TGG1 – Myrosinase 1 in Arabidopsis thaliana

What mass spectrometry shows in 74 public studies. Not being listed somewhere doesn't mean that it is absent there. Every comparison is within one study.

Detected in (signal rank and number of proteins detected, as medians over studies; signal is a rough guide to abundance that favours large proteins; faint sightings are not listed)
- leaf epidermis; rank 2 of 3700 (1 study)
- leaf epidermis (Arabidopsis thaliana with Fusarium graminearum); rank 2 of 3600 (1 study)
- leaf; rank 29 of 2100 (17 studies, middle half 27 to 45)
- shoot; rank 43 of 4100 (6 studies, 34 to 270)
- whole plant; rank 46 of 4600 (5 studies, 25 to 130)
- seedling (Arabidopsis thaliana with Actinacidiphila cocklensis); rank 50 of 2400 (1 study)
- rosette; rank 52 of 2500 (5 studies, 23 to 160)
- seedling (Arabidopsis thaliana with Actinacidiphila bryophytorum); rank 56 of 2400 (1 study)
- seedling; rank 130 of 3800 (18 studies, middle half 68 to 260)
- leaf trichomes; rank 81 of 940 (1 study)
- seed; rank 220 of 1400 (3 studies, 170 to 560)
- dry seed; rank 390 of 2800 (1 study)
- root; rank 1200 of 4700 (2 studies, 890 to 1500)

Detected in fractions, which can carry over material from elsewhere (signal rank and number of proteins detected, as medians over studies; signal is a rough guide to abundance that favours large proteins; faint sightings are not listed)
- leaf apoplast, apoplastic fluid (Arabidopsis thaliana with Albugo laibachii); rank 3 of 2000 (1 study)
- leaf, apoplastic fluid; rank 11 of 1300 (1 study)
- leaf, soluble fraction; rank 15 of 2000 (2 studies, 6 to 24)
- leaf apoplast, apoplastic fluid (Arabidopsis thaliana with Albugo candida); rank 21 of 2000 (1 study)
- leaf apoplast, apoplastic fluid; rank 51 of 1400 (2 studies, 4 to 98)
- inflorescence, nuclei-enriched extract; rank 94 of 3200 (1 study)
- leaf nuclei, nuclear extract; rank 87 of 1600 (1 study)
- cotyledon, soluble fraction; rank 98 of 1800 (1 study)
- leaf, membranes; rank 130 of 2000 (2 studies, 120 to 140)
- rosette, apoplast; rank 100 of 820 (1 study)
- leaf, Golgi apparatus; rank 110 of 730 (1 study)
- hypocotyl, membranes; rank 150 of 910 (1 study)
- leaf, ammonium sulfate fraction; rank 190 of 1300 (1 study)
- leaf, cell wall; rank 290 of 2300 (1 study)
- leaf, thylakoid membranes; rank 290 of 1600 (2 studies, 99 to 480)
- leaf, chloroplasts; rank 320 of 1400 (1 study)
- shoot, thylakoids; rank 590 of 2600 (1 study)
- seed, monosomes; rank 1000 of 6300 (1 study)
- hypocotyl, cytosol; rank 840 of 2900 (1 study)
- seed, polysomes; rank 1300 of 6400 (1 study)
- chloroplasts; rank 1000 of 3700 (1 study)

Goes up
- dry seeds of Arabidopsis thaliana | YFP-AFP2 overexpression vs Col-0 wild type | 2.1× (n=3)
- dry seeds of Arabidopsis thaliana | YFP-AFP2 overexpression vs dwa1 dwa2 double mutant, both in dwa1 dwa2 background | 2.6× (n=3)
- leaves of Arabidopsis thaliana plants | hypk-1 mutant vs wild type | 1.6× (n=3)
- leaves of Arabidopsis thaliana plants | hypk-3 mutant vs wild type | 1.6× (n=3)
- seeds of Arabidopsis thaliana Col-0 | 72 h vs 48 h after imbibition | 1.8× (n=3)
- seeds of Arabidopsis thaliana accession Cvi-0 vs seeds of Arabidopsis thaliana accession Col-0 | Cvi-0 vs Col-0, imbibed seeds, monosomal fraction | 4.5× (n=3)
- seeds of Arabidopsis thaliana accession Cvi-0 vs seeds of Arabidopsis thaliana accession Col-0 | Cvi-0 vs Col-0, imbibed seeds, polysomal fraction | 2.8× (n=3)
- 3-day-old Arabidopsis thaliana seedlings | heterozygous uS10c deletion vs wild type | 1.5× (n=3)
- 3-day-old Arabidopsis thaliana seedlings | bpg2 mutant with heterozygous uS10c deletion vs wild type | 1.5× (n=3)
- culture medium of Arabidopsis thaliana seedlings co-cultivated with Trichoderma harzianum CBS 226.95 in liquid PNM medium | 100 mM NaCl vs no added NaCl | 11× (n=3)
- Arabidopsis thaliana Col-0 plants | carbon starvation vs control with carbon | 2.4× (n=4)
- Arabidopsis thaliana plants | carbon starvation vs control with carbon, in atg7 knockout | 1.6× (n=4)
- Arabidopsis thaliana plants | carbon starvation vs control with carbon, in atg8 nine-gene mutant | 1.7× (n=4)

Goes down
- seeds of Arabidopsis thaliana Col-0 | 48 h vs 26 h after imbibition | 1.7× (n=3)
- rof1 rof2 double mutant Arabidopsis thaliana seedlings vs wild-type Arabidopsis thaliana seedlings | rof1 rof2 double mutant vs wild type, both at 22 °C | 2.5× (n=3)
- rof1 rof2 double mutant Arabidopsis thaliana seedlings vs wild-type Arabidopsis thaliana seedlings | rof1 rof2 double mutant vs wild type, both after heat acclimation at 37 °C | 1.8× (n=3)
- whole Arabidopsis thaliana plants | var1-1 mutant vs wild type, at 22 °C | 1.5× (n=3)
- shoots of 14-day-old Arabidopsis thaliana seedlings grown on MS Gelzan plates | proUBQ10::sfGFP-MfnG (OMY-producing) vs wild type | 1.6× (n=3)

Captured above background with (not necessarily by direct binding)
- immunoprecipitates from total extracts of Arabidopsis thaliana seedlings | RPL18 pull-down vs Col-0 control | quantified only in RPL18 IP (n=2)

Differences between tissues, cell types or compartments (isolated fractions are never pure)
- Arabidopsis thaliana | purified trichomes vs trichome-depleted leaf | 18× lower (n=4)